Title: APZ42_013212 – Enhancer of rudimentary homolog in Daphnia magna [A0A0P5KF17]

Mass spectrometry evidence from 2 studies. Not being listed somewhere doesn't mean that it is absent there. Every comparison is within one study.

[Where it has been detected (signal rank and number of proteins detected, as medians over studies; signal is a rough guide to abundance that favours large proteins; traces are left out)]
- gut; rank 1400 of 5000 (1 study)
- whole organism; rank 1300 of 2300 (1 study)
- whole body; rank 2300 of 4400 (1 study)